# Mus musculus Choline kinase alpha (Chka)

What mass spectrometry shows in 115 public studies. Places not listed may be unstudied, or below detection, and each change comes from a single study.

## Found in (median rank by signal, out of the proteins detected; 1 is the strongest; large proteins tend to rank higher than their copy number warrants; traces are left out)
* pancreatic cancer cells	no. 1100 of 7100 (1 study)
* morula	no. 1100 of 4300 (2 studies, 790 to 1400)
* pancreatic cancer organoids	no. 1800 of 5100 (1 study)
* small cell lung cancer cells	no. 2000 of 5700 (1 study)
* late 2-cell embryo	no. 2000 of 5200 (2 studies, 1400 to 2500)
* lens fiber cells	no. 1500 of 2400 (1 study)
* lung adenocarcinoma cells	no. 2400 of 5500 (1 study)
* pancreatic islets	no. 3000 of 8400 (3 studies, 2300 to 4000)
* jejunum	no. 3000 of 7600 (2 studies, 1800 to 4200)
* E0771 cells	no. 2700 of 6000 (1 study)
* blastocyst	no. 2500 of 5200 (2 studies, 2100 to 2900)
* colon epithelial cells	no. 2500 of 4700 (1 study)
* Hepa 1-6 cells	no. 3300 of 7800 (1 study)
* lens	no. 2100 of 3100 (2 studies, 2100 to 2200)
* ML-1 cells	no. 3200 of 7000 (1 study)
* round spermatids	no. 3300 of 7000 (1 study)
* cortex	no. 3400 of 6700 (1 study)
* pancreatic epithelial cells	no. 3100 of 5400 (1 study)
* spinal cord stem cell cultures	no. 3800 of 7700 (1 study)
* hepatocytes	no. 3900 of 7700 (2 studies, 3000 to 4900)
* embryonic stem cells	no. 3600 of 6400 (11 studies, middle half 3100 to 4000)
* small intestine	no. 3800 of 6900 (1 study)
* LM3 cells	no. 3500 of 5800 (1 study)
* B16-F10 cells	no. 4000 of 7400 (1 study)
* iKras PDAC cells	no. 3400 of 5100 (1 study)
* primary myoblasts	no. 3600 of 6000 (1 study)
* liver	no. 3900 of 6500 (23 studies, middle half 3500 to 4200)
* testis	no. 4500 of 8400 (3 studies, 4400 to 4500)
* CGR8 cells	no. 3800 of 6000 (1 study)
* MIN6 cells	no. 4600 of 8300 (1 study)
* embryonic fibroblasts	no. 4200 of 6900 (5 studies, 3800 to 5800)
* BMA3.1A7 cells	no. 3800 of 5500 (1 study)
* retina	no. 4400 of 7300 (1 study)
* pancreas	no. 4600 of 7900 (1 study)
* dorsal root ganglion	no. 4900 of 8800 (2 studies, 3900 to 5900)
* hepatoma cells	no. 4900 of 8600 (1 study)
* lung	no. 4900 of 8500 (4 studies, 3100 to 6200)
* intestine	no. 4800 of 7800 (2 studies, 4100 to 5400)
* cortical neurons	no. 4800 of 7700 (2 studies, 3800 to 5700)
* primary neurons	no. 5300 of 9200 (1 study)
* hippocampus	no. 4800 of 7300 (4 studies, 3300 to 5100)
* cerebral cortex	no. 5200 of 8600 (1 study)
* somites	no. 5000 of 7800 (1 study)
* posterior presomitic mesoderm	no. 5000 of 7800 (1 study)
* Neuro-2a cells	no. 4900 of 7200 (2 studies, 4500 to 5200)
* C2C12 cells	no. 4900 of 7200 (1 study)
* anterior presomitic mesoderm	no. 5300 of 7800 (1 study)
* thalamus	no. 5600 of 8800 (1 study)
* kidney	no. 5600 of 8700 (2 studies, 4700 to 6600)
* thoracic aorta	no. 5500 of 7900 (1 study)
* brain	no. 6000 of 9400 (3 studies, 2600 to 6700)

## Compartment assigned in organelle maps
* cytoplasm	liver

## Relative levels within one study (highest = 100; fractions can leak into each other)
* morula 100, 8-cell embryo 68, 4-cell embryo 44, blastocyst 31, down to MII oocytes 3
* liver 100, kidney 57, brain 53
* fractions of 4T1 cells: small extracellular vesicles 100, large extracellular vesicles 94, 2800 g pellet 46, blebbisomes 46, down to motile vesicles 29

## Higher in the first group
* mouse oocytes and preimplantation embryos; 8-cell embryo vs 4-cell embryo: 1.5-fold (n=3)
* primary B cells from mouse lymph nodes; activated vs naive: quantified only in Activated control (n=3)
* B cells purified from lymph nodes of adult C57BL/6 mice; anti-CD40 + IL-4 (40 h) vs naive: 3.3-fold (n=3)
* B cells purified from lymph nodes of adult C57BL/6 mice; anti-IgM (40 h) vs naive: 13-fold (n=3)
* B cells purified from lymph nodes of adult C57BL/6 mice; anti-IgM + anti-CD40 (40 h) vs naive: 12-fold (n=3)
* B cells purified from lymph nodes of adult C57BL/6 mice; anti-IgM + anti-CD40 + IL-4 (40 h) vs naive: 6.5-fold (n=3)
* B cells purified from lymph nodes of adult C57BL/6 mice; anti-IgM + IL-4 (40 h) vs naive: 7.4-fold (n=3)
* cytoplasmic fraction of bone marrow cells from INR leukemic mice co-cultured with bone marrow endothelial cells; Compound 27 Elovl1 inhibitor (5 days) vs vehicle: 1.9-fold (n=3)
* CD8+ T cells from wild-type mice; CD3/CD28 stimulation for 48 h vs not stimulated, Foxk1 knockout: quantified only in KO 48 h (n=4)
* cultured mouse cells with mutant ZNG1 vs cultured mouse cells with wild-type ZNG1; ZNG1 mutant vs wild type, both with Beng50: 2-fold (n=4)
* mouse embryonic stem cells (E14TG2a) differentiated towards epiblast-like cells; 24 h of epiblast-like cell induction vs untreated: 2-fold (n=4)
* mouse E14Tg2a embryonic stem cells; epiblast-like stem cells (72 h) vs 2iL ground state: 1.6-fold (n=3)
* mouse E14Tg2a embryonic stem cells; 2iL to serum/LIF for 3 days vs 2iL: 1.6-fold (n=3)
* mouse CCE embryonic stem cells; Lsd1 knockout vs wild type: 1.5-fold (n=4)
* mouse embryonic stem cell-derived gastruloids; 48 h vs 0 h: 1.9-fold (n=3)
* mouse embryonic stem cell-derived gastruloids; 72 h vs 0 h: 1.5-fold (n=3)
* mouse Hepa1-6 hepatoma cells; 6-AN/Cys@ZIF-8 (24 h) vs untreated: 2.9-fold (n=4)
* cultured mouse keratinocytes co-cultured with dermal fibroblasts; Foxn1 overexpression vs GFP control, both in normoxia: 3.6-fold
* cultured mouse keratinocytes co-cultured with dermal fibroblasts; Foxn1 overexpression vs GFP control, both in hypoxia: 4.1-fold
* kidney of male mice; ischemia-reperfusion injury vs sham, both on control diet: 2.5-fold (n=3)
* whole lenses of postnatal day 1 C57BL/6J mice; K6W-Ub transgenic vs wild type, at postnatal day 1: 1.5-fold (n=3)
* livers of adult female mice after 24 h fasting; hepatocyte Tsc1 knockout vs wild type: 1.5-fold (n=4)
* mouse embryonic fibroblast (MEF) cells; osmotic stress (sucrose 450 mosm/L, 24 h) vs control medium, both mock transfected: 9.6-fold (n=5)
* mouse embryonic fibroblast (MEF) cells; osmotic stress (sucrose 450 mosm/L, 24 h) vs control medium, both Bpgm knockdown: 7-fold (n=5)
* neural stem cells differentiated in culture from mouse E14 embryonic stem cells; Mettl9 knockout vs wild type: 1.7-fold (n=3)
* pancreas of mice; cerulein-induced acute pancreatitis vs sham: 1.9-fold (n=6)
* conditioned medium of cultured pancreatic cancer cells derived from KPCP mouse tumors; BB94 vs DMSO: 1.7-fold (n=3)
* pancreatic islets of female mice; beta-cell Vps41 knockout vs floxed control: 1.6-fold (n=3)
* sorted male germ cells from mouse testis; zygotene vs leptotene spermatocytes: 2-fold (n=3)

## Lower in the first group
* primary B cells from mouse lymph nodes, activated in culture; rapamycin vs no rapamycin, both with anti-IgM + anti-CD40 + IL-4: 3.8-fold (n=3)
* primary B cells from mouse lymph nodes; MYCi361 vs untreated, both activated: 2.7-fold (n=3)
* splenic CD23+ B cells from mice, purified and stimulated in vitro; TLR9 ligand added vs none, in wild-type B cells stimulated with anti-IgM and anti-CD40: 1.6-fold (n=4)
* splenic CD23+ B cells from mice, purified and stimulated in vitro; TLR9 ligand added vs none, in Rock1 knockout B cells stimulated with anti-IgM and anti-CD40: 1.3-fold (n=4)
* brain of C57BL/6J mice; 4 weeks vs 1 week of age: 1.5-fold (n=9)
* mouse CCE embryonic stem cells; wild-type LSD1 rescue vs Lsd1 knockout: 1.5-fold (n=4)
* kidney of male mice; methionine-deprived diet vs control diet, both after ischemia-reperfusion injury: 1.5-fold (n=3)
* quiescent primary lung fibroblasts from mice, grown to confluence in culture; 32 °C vs 37 °C, both in 350 mOsm/l medium: 2-fold (n=2)

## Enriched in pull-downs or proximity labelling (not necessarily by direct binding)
* biotinylated proteins captured from hippocampal CA1 pyramidal neurons of mice; PSD95 intrabody-TurboID vs control TurboID, wild-type mice, 1 month: quantified only in WT 1m PSD95 (n=4)
* biotinylated proteins captured from hippocampal CA1 pyramidal neurons of mice; PSD95 intrabody-TurboID vs control TurboID, wild-type mice, 6 months: quantified only in WT 6m PSD95 (n=4)
* biotinylated proteins captured from hippocampal CA1 pyramidal neurons of mice; PSD95 intrabody-TurboID vs control TurboID, AppNL-G-F mice, 6 months: quantified only in APP 6m PSD95 (n=4)

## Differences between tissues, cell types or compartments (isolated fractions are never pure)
* extracellular vesicles from mouse 4T1 breast cancer cells; MoVes vs small EVs: 2.6-fold lower (n=3)
* extracellular vesicles from mouse 4T1 breast cancer cells; MoVes vs large EVs: 3.2-fold lower (n=3)
* Mus musculus; dorsal spinal cord vs dorsal root ganglia: 6.2-fold lower (n=6)
* Mus musculus; liver vs brain: 1.9-fold higher (n=2)